**Bordetella pertussis Ribosomal RNA large subunit methyltransferase J (rlmJ)**

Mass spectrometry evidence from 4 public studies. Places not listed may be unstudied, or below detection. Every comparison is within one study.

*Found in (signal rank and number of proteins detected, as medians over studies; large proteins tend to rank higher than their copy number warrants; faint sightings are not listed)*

* cultured cells [rank 880 of 1500 (3 studies, 840 to 980)]

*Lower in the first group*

* hfq deletion vs wild type, both in iron-depleted medium, in Bordetella pertussis Tohama I cultured in Steiner-Scholte medium: quantified only in WT iron-depleted (n=4)
* iron-depleted vs iron-replete medium, hfq mutant, in Bordetella pertussis Tohama I cultured in Steiner-Scholte medium: quantified only in hfq mutant iron-replete (n=4)